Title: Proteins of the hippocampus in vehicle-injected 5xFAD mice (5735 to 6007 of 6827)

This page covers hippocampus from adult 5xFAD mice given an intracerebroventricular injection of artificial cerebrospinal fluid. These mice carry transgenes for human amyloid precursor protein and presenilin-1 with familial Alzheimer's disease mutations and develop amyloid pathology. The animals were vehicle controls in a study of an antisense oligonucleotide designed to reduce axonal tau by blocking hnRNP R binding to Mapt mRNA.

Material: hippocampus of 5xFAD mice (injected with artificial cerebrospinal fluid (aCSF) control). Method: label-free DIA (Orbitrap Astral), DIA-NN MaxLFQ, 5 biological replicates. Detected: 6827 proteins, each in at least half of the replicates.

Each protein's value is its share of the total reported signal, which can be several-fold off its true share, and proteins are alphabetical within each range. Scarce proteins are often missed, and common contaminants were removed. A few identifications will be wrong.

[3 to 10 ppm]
gene,accession,description
Aars2,Q14CH7,"Alanine--tRNA ligase, mitochondrial"
Abca9,Q8K449,ATP-binding cassette sub-family A member 9
Abhd13,Q80UX8,Protein ABHD13
Acaca,Q5SWU9,Acetyl-CoA carboxylase 1
Aff4,Q9ESC8,AF4/FMR2 family member 4
Ahi1,Q8K3E5,Jouberin
Ahsg,P29699,Alpha-2-HS-glycoprotein
Alg13,Q9D8C3,UDP-N-acetylglucosamine transferase subunit ALG13
Ano3,A2AHL1,Anoctamin-3
Ano6,Q6P9J9,Anoctamin-6
Apbb2,Q9DBR4,Amyloid beta precursor protein binding family B member 2
Apob,E9Q414,Apolipoprotein B-100
Arap2,Q8BZ05,"Arf-GAP with Rho-GAP domain, ANK repeat and PH domain-containing protein 2"
Arhgap18,Q8K0Q5,Rho GTPase-activating protein 18
Arhgap5,P97393,Rho GTPase-activating protein 5
Arhgef17,Q80U35,Rho guanine nucleotide exchange factor 17
Arhgef4,Q7TNR9,Rho guanine nucleotide exchange factor 4
Arl11,Q6P3A9,ADP-ribosylation factor-like protein 11
Arnt2,Q61324,Aryl hydrocarbon receptor nuclear translocator 2
Atg4c,Q811C2,Cysteine protease ATG4C
Atp9b,P98195,Probable phospholipid-transporting ATPase IIB
Atpsckmt,Q9D1Z3,ATP synthase subunit C lysine N-methyltransferase
B3galnt1,Q920V1,"UDP-GalNAc:beta-1,3-N-acetylgalactosaminyltransferase 1"
B3galt6,Q91Z92,"Beta-1,3-galactosyltransferase 6"
B630019K06Rik,Q7TNS5,RIKEN cDNA B630019K06 gene
Baiap2l2,Q80Y61,BAR/IMD domain-containing adapter protein 2-like 2
BC004004,A0A3Q4EI31,cDNA sequence BC004004
Bcas2,Q9D287,Pre-mRNA-splicing factor SPF27
Bicral,Q8CHH5,BRD4-interacting chromatin-remodeling complex-associated protein-like
Bloc1s4,Q8VED2,Biogenesis of lysosome-related organelles complex 1 subunit 4
Bmp2k,Q91Z96,BMP-2-inducible protein kinase
Btbd17,Q9DB72,BTB/POZ domain-containing protein 17
Bysl,O54825,Bystin
C1ql3,Q9ESN4,Complement C1q-like protein 3
Cabin1,G3X8Q1,Calcineurin binding protein 1
Calhm2,Q8VEC4,Calcium homeostasis modulator protein 2
Camk2g,Q923T9,Calcium/calmodulin-dependent protein kinase type II subunit gamma
Cavin1,O54724,Caveolae-associated protein 1
Cbx5,Q61686,Chromobox protein homolog 5
Cc2d1a,Q8K1A6,Coiled-coil and C2 domain-containing protein 1A
Ccdc25,Q78PG9,Coiled-coil domain-containing protein 25
Cd93,O89103,Complement component C1q receptor
Cdc34,Q8CFI2,Ubiquitin-conjugating enzyme E2 R1
Cdc42ep5,Q9Z0X0,Cdc42 effector protein 5
Cdh10,P70408,Cadherin-10
Cfap54,Q8C6S9,Cilia- and flagella-associated protein 54
Chd4,Q6PDQ2,Chromodomain-helicase-DNA-binding protein 4
Chrna4,O70174,Neuronal acetylcholine receptor subunit alpha-4
Cib1,Q9Z0F4,Calcium and integrin-binding protein 1
Cirbp,P60824,Cold-inducible RNA-binding protein
Clcn7,O70496,H(+)/Cl(-) exchange transporter 7
Clec7a,Q6QLQ4,C-type lectin domain family 7 member A
Clstn3,Q99JH7,Calsyntenin-3
Cnot11,Q9CWN7,CCR4-NOT transcription complex subunit 11
Cobl,Q5NBX1,Protein cordon-bleu
Coch,Q62507,Cochlin
Colec12,Q8K4Q8,Collectin-12
Cptp,Q8BS40,Ceramide-1-phosphate transfer protein
Csf2ra,Q00941,Granulocyte-macrophage colony-stimulating factor receptor subunit alpha
Csnk1g2,Q8BVP5,Casein kinase I isoform gamma-2
Cyp2u1,Q9CX98,Cytochrome P450 2U1
Cyp4f3,Q99N16,Cytochrome P450 4F3
Cyth4,Q80YW0,Cytohesin-4
D2hgdh,Q8CIM3,"D-2-hydroxyglutarate dehydrogenase, mitochondrial"
Dbr1,Q923B1,Lariat debranching enzyme
Dcaf5,Q80T85,DDB1- and CUL4-associated factor 5
Ddx5,Q61656,Probable ATP-dependent RNA helicase DDX5
Dennd11,Q3UHG7,DENN domain-containing protein 11
Dennd1a,Q8K382,DENN domain-containing protein 1A
Dennd5b,A2RSQ0,DENN domain-containing protein 5B
Dennd6a,Q8BH65,Protein DENND6A
Disp2,Q8CIP5,Protein dispatched homolog 2
Dlgap2,Q8BJ42,Disks large-associated protein 2
Dnajc10,Q9DC23,DnaJ homolog subfamily C member 10
Dnmt1,P13864,DNA (cytosine-5)-methyltransferase 1
Dock8,Q8C147,Dedicator of cytokinesis protein 8
Dph1,Q5NCQ5,2-(3-amino-3-carboxypropyl)histidine synthase subunit 1
Dph2,Q9CR25,2-(3-amino-3-carboxypropyl)histidine synthase subunit 2
Dynlt3,P56387,Dynein light chain Tctex-type 3
E2f4,Q8R0K9,Transcription factor E2F4
Echdc3,Q9D7J9,"Enoyl-CoA hydratase domain-containing protein 3, mitochondrial"
Ednra,Q61614,Endothelin-1 receptor
Ehhadh,Q9DBM2,Peroxisomal bifunctional enzyme
Elavl2,Q60899,ELAV-like protein 2
Extl3,Q9WVL6,Exostosin-like 3
F2,P19221,Prothrombin
Fam120c,Q8C3F2,Constitutive coactivator of PPAR-gamma-like protein 2
Fgfr3,Q61851,Fibroblast growth factor receptor 3
Fkbp7,O54998,Peptidyl-prolyl cis-trans isomerase FKBP7
Fnbp4,Q6ZQ03,Formin-binding protein 4
Frs3,Q91WJ0,Fibroblast growth factor receptor substrate 3
Fstl1,Q62356,Follistatin-related protein 1
Fyn,P39688,Tyrosine-protein kinase Fyn
Gan,Q8CA72,Gigaxonin
Gatad2b,Q8VHR5,Transcriptional repressor p66-beta
Gcc2,Q8CHG3,GRIP and coiled-coil domain-containing protein 2
Gfm2,Q8R2Q4,"Ribosome-releasing factor 2, mitochondrial"
Glipr2,Q9CYL5,Golgi-associated plant pathogenesis-related protein 1
Glt8d1,Q6NSU3,Glycosyltransferase 8 domain-containing protein 1
Gm5431,Q5NCB3,Predicted gene 5431
Gmeb1,Q9JL60,Glucocorticoid modulatory element-binding protein 1
Gosr2,O35166,Golgi SNAP receptor complex member 2
Gpc5,Q8CAL5,Glypican-5
Gpr68,Q8BFQ3,G-protein coupled receptor 68
Grin3a,A2AIR5,"Glutamate receptor ionotropic, NMDA 3A"
Gtpbp3,Q923K4,"5-taurinomethyluridine-[tRNA] synthase subunit GTPB3, mitochondrial"
Haao,Q78JT3,"3-hydroxyanthranilate 3,4-dioxygenase"
Hbb-b2,P02089,Hemoglobin subunit beta-2
Hnrnpul1,Q8VDM6,Heterogeneous nuclear ribonucleoprotein U-like protein 1
Hspbap1,Q8BK58,HSPB1-associated protein 1
Htra2,Q9JIY5,"Serine protease HTRA2, mitochondrial"
Igf1r,Q60751,Insulin-like growth factor 1 receptor
Igfbp6,P47880,Insulin-like growth factor-binding protein 6
Ighv6-6,A0A075B5T3,Immunoglobulin heavy variable 6-6
Igkv4-63,A0A0G2JFU6,Immunoglobulin kappa variable 4-63
Itih5,Q8BJD1,Inter-alpha-trypsin inhibitor heavy chain H5
Jund,P15066,Transcription factor JunD
Kat2a,Q9JHD2,Histone acetyltransferase KAT2A
Kat7,Q5SVQ0,Histone acetyltransferase KAT7
Kcna4,Q61423,Potassium voltage-gated channel subfamily A member 4
Kcnj16,Q9Z307,Inward rectifier potassium channel 16
Kcnk2,P97438,Potassium channel subfamily K member 2
Kdm3b,Q6ZPY7,Lysine-specific demethylase 3B
Kdm5d,Q62240,Lysine-specific demethylase 5D
Kics2,Q6P1I3,KICSTOR subunit 2
Kif3a,P28741,Kinesin-like protein KIF3A
Lamc1,P02468,Laminin subunit gamma-1
Lcat,P16301,Phosphatidylcholine-sterol acyltransferase
Lgals9,O08573,Galectin-9
Lmnb1,P14733,Lamin-B1
Lrrc75a,Q7TSF4,Leucine-rich repeat-containing protein 75A
Lrrc8b,Q5DU41,Volume-regulated anion channel subunit LRRC8B
Lrrtm3,Q8BZ81,Leucine-rich repeat transmembrane neuronal protein 3
Lztr1,Q9CQ33,Leucine-zipper-like transcriptional regulator 1
Mad2l1,Q9Z1B5,Mitotic spindle assembly checkpoint protein MAD2A
Magee1,Q6PCZ4,Melanoma-associated antigen E1
Mapk11,Q9WUI1,Mitogen-activated protein kinase 11
Max,P28574,Protein max
Mcrip2,Q9CQB2,MAPK regulated corepressor interacting protein 2
Mdga2,P60755,MAM domain-containing glycosylphosphatidylinositol anchor protein 2
Med22,Q62276,Mediator of RNA polymerase II transcription subunit 22
Mfsd3,Q5U419,Major facilitator superfamily domain-containing protein 3
Mical3,Q8CJ19,[F-actin]-monooxygenase MICAL3
Mindy3,Q9CV28,Ubiquitin carboxyl-terminal hydrolase MINDY-3
Mpped2,Q9CZJ0,Metallophosphoesterase MPPED2
Mprip,P97434,Myosin phosphatase Rho-interacting protein
Mrpl11,Q9CQF0,Large ribosomal subunit protein uL11m
Mrpl15,Q9CPR5,Large ribosomal subunit protein uL15m
Mrpl4,Q9DCU6,Large ribosomal subunit protein uL4m
Mrps26,Q80ZS3,Small ribosomal subunit protein mS26
Mtmr12,Q80TA6,Myotubularin-related protein 12
Mtss1,Q8R1S4,Protein MTSS 1
Myh11,O08638,Myosin-11
Myo18a,Q9JMH9,Unconventional myosin-XVIIIa
Myof,Q69ZN7,Myoferlin
N4bp1,Q6A037,NEDD4-binding protein 1
Nadk,P58058,NAD kinase
Ndel1,Q9ERR1,Nuclear distribution protein nudE-like 1
Nek9,Q8K1R7,Serine/threonine-protein kinase Nek9
Nhsl3,A2A7S8,NHS-like protein 3
Nid2,O88322,Nidogen-2
Nup107,Q8BH74,Nuclear pore complex protein Nup107
Nyap1,Q6PFX7,Neuronal tyrosine-phosphorylated phosphoinositide-3-kinase adapter 1
Ocrl,Q6NVF0,Inositol polyphosphate 5-phosphatase OCRL
Olfml3,Q8BK62,Olfactomedin-like protein 3
Orai1,Q8BWG9,Calcium release-activated calcium channel protein 1
Orc4,O88708,Origin recognition complex subunit 4
Pacc1,Q9D771,Proton-activated chloride channel
Panx1,Q9JIP4,Pannexin-1
Patl1,Q3TC46,Protein PAT1 homolog 1
Pcolce,Q61398,Procollagen C-endopeptidase enhancer 1
Pdgfrb,P05622,Platelet-derived growth factor receptor beta
Pdp1,Q3UV70,"[Pyruvate dehydrogenase [acetyl-transferring]]-phosphatase 1, mitochondrial"
Pet100,P0DJE0,"Protein PET100 homolog, mitochondrial"
Pgk2,P09041,Phosphoglycerate kinase 2
Phlpp1,Q8CHE4,PH domain leucine-rich repeat-containing protein phosphatase 1
Pigb,Q9JJQ0,"GPI alpha-1,2-mannosyltransferase 3"
Pigk,Q9CXY9,GPI-anchor transamidase
Pnpla2,Q8BJ56,Patatin-like phospholipase domain-containing protein 2
Polr3f,Q921X6,DNA-directed RNA polymerase III subunit RPC6
Ppie,Q9QZH3,Peptidyl-prolyl cis-trans isomerase E
Ppp1r8,Q8R3G1,Nuclear inhibitor of protein phosphatase 1
Ppp2r2c,Q8BG02,Serine/threonine-protein phosphatase 2A 55 kDa regulatory subunit B gamma isoform
Ppp4r1,Q8K2V1,Serine/threonine-protein phosphatase 4 regulatory subunit 1
Psd,Q5DTT2,PH and SEC7 domain-containing protein 1
Psmd10,Q9Z2X2,26S proteasome non-ATPase regulatory subunit 10
Pyroxd2,Q3U4I7,Pyridine nucleotide-disulfide oxidoreductase domain-containing protein 2
Q91WE4,Q91WE4,UPF0729 protein C18orf32 homolog
Rabep2,Q91WG2,Rab GTPase-binding effector protein 2
Rabgap1l,A6H6A9,Rab GTPase-activating protein 1-like
Rasa3,Q60790,Ras GTPase-activating protein 3
Rasa4,Q6PFQ7,Ras GTPase-activating protein 4
Rb1cc1,Q9ESK9,RB1-inducible coiled-coil protein 1
Rbfox1,Q9JJ43,RNA binding protein fox-1 homolog 1
Rbm4b,Q8VE92,RNA-binding protein 4B
Ret,P35546,Proto-oncogene tyrosine-protein kinase receptor Ret
Rhbdd2,Q8VEK2,Rhomboid domain-containing protein 2
Rhbdl3,P58873,Rhomboid-related protein 3
Rit1,P70426,GTP-binding protein Rit1
Rnaseh2b,Q80ZV0,Ribonuclease H2 subunit B
Rnaseh2c,Q9CQ18,Ribonuclease H2 subunit C
Rnf146,Q9CZW6,E3 ubiquitin-protein ligase RNF146
Rnf149,Q3U2C5,E3 ubiquitin-protein ligase RNF149
Rnf157,Q3TEL6,E3 ubiquitin ligase Rnf157
Rock2,P70336,Rho-associated protein kinase 2
Rpia,P47968,Ribose-5-phosphate isomerase
Rpl30,P62889,Large ribosomal subunit protein eL30
Rpl7a,P12970,Large ribosomal subunit protein eL8
Rrm1,P07742,Ribonucleoside-diphosphate reductase large subunit
Sdf2,Q9DCT5,Stromal cell-derived factor 2
Selenof,Q9ERR7,Selenoprotein F
Sema4c,Q64151,Semaphorin-4C
Setd6,Q9CWY3,N-lysine methyltransferase SETD6
Sgcz,Q8BX51,Zeta-sarcoglycan
Sgpp1,Q9JI99,Sphingosine-1-phosphate phosphatase 1
Sh3rf1,Q69ZI1,E3 ubiquitin-protein ligase SH3RF1
Sike1,Q9CPR7,Suppressor of IKBKE 1
Slc2a6,Q3UDF0,"Solute carrier family 2, facilitated glucose transporter member 6"
Slc30a5,Q8R4H9,Proton-coupled zinc antiporter SLC30A5
Slc35f3,Q1LZI2,Solute carrier family 35 member F3
Slc39a4,Q78IQ7,Zinc transporter ZIP4
Slc41a1,Q8BJA2,Solute carrier family 41 member 1
Slc5a5,Q99PN0,Sodium/iodide cotransporter
Slc6a13,P31649,Sodium- and chloride-dependent GABA transporter 2
Slc7a4,Q8BLQ7,Cationic amino acid transporter 4
Slco2b1,Q8BXB6,Solute carrier organic anion transporter family member 2B1
Sltm,Q8CH25,SAFB-like transcription modulator
Smad3,Q8BUN5,Mothers against decapentaplegic homolog 3
Smarca5,Q91ZW3,SWI/SNF-related matrix-associated actin-dependent regulator of chromatin subfamily A member 5
Snx32,Q80ZJ7,Sorting nexin-32
Sphk1,Q8CI15,Sphingosine kinase 1
Srebf2,Q3U1N2,Sterol regulatory element-binding protein 2
Stard3,Q61542,StAR-related lipid transfer protein 3
Stard4,Q99JV5,StAR-related lipid transfer protein 4
Stxbp4,Q9WV89,Syntaxin-binding protein 4
Sugp2,Q8CH09,SURP and G-patch domain-containing protein 2
Sun2,Q8BJS4,SUN domain-containing protein 2
Taf12,Q8VE65,Transcription initiation factor TFIID subunit 12
Taf4,A0A2I3BPN6,TATA-box binding protein associated factor 4
Taf6,Q62311,Transcription initiation factor TFIID subunit 6
Taf6l,Q8R2K4,TAF6-like RNA polymerase II p300/CBP-associated factor-associated factor 65 kDa subunit 6L
TCAIM,Q66JZ4,"T-cell activation inhibitor, mitochondrial"
Tecpr2,Q3UH45,Tectonin beta-propeller repeat containing 2
Tenm4,Q3UHK6,Teneurin-4
Tgfbi,P82198,Transforming growth factor-beta-induced protein ig-h3
Thbs4,Q9Z1T2,Thrombospondin-4
Tmem100,Q9CQG9,Transmembrane protein 100
Tmem129,Q8K304,E3 ubiquitin-protein ligase TM129
Tmem161a,Q8VCA6,Transmembrane protein 161A
Tmem169,Q8BG50,Transmembrane protein 169
Tmem178b,A0A5F8MQ13,Transmembrane protein 178B
Tmem51,Q99LG1,Transmembrane protein 51
Tox4,Q8BU11,TOX high mobility group box family member 4
Trpc4ap,Q9JLV2,Short transient receptor potential channel 4-associated protein
Tsc1,Q9EP53,Hamartin
Tubal3,Q3UX10,Tubulin alpha chain-like 3
Ubl5,Q9EPV8,Ubiquitin-like protein 5
Ubr2,Q6WKZ8,E3 ubiquitin-protein ligase UBR2
Ubr7,Q8BU04,Putative E3 ubiquitin-protein ligase UBR7
Ubxn6,Q99PL6,UBX domain-containing protein 6
Ucp3,P56501,Putative mitochondrial transporter UCP3
Unc93b1,Q8VCW4,Protein unc-93 homolog B1
Usp4,P35123,Ubiquitin carboxyl-terminal hydrolase 4
Vhl,P40338,von Hippel-Lindau disease tumor suppressor
Washc3,Q9CR27,WASH complex subunit 3
Wwp1,Q8BZZ3,NEDD4-like E3 ubiquitin-protein ligase WWP1
Yars2,Q8BYL4,"Tyrosine--tRNA ligase, mitochondrial"
Yipf3,Q3UDR8,Protein YIPF3
Zc3h11a,Q6NZF1,Zinc finger CCCH domain-containing protein 11A
Zdhhc1,Q8R0N9,Palmitoyltransferase ZDHHC1
Zdhhc23,Q5Y5T3,Palmitoyltransferase ZDHHC23
Zfand5,O88878,AN1-type zinc finger protein 5
Zmynd8,Q3U1M7,"Zinc finger, MYND-type containing 8"